Title: Daphnia magna APZ42_029765 (Actin protein 87C)

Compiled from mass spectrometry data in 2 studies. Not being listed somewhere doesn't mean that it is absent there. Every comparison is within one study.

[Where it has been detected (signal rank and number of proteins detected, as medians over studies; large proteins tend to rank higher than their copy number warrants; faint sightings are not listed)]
• gut [rank 1000 of 5000 (1 study)]
• whole body [rank 1100 of 4400 (1 study)]
• whole organism [rank 940 of 2300 (1 study)]